**TGGT1_271970, Glideosome-associated protein with multiple-membrane spans GAPM3, Toxoplasma gondii**

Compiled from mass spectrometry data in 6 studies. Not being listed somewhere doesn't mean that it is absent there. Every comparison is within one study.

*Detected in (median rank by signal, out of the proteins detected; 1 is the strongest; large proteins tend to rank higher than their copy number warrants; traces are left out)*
- tachyzoites  #470 of 4400 (3 studies, 260 to 900)
- cultured cells  #540 of 2600 (1 study)

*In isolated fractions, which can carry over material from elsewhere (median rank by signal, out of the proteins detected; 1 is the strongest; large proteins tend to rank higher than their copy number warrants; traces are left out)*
- tachyzoites, cytoskeleton  #250 of 980 (1 study)

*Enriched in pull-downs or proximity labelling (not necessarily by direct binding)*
- streptavidin pull-downs of biotinylated proteins from Toxoplasma gondii RH tachyzoites; TgTEP-TurboID vs wild type, 30 min biotin: quantified only in TgTEP-TurboID 30 min (n=3)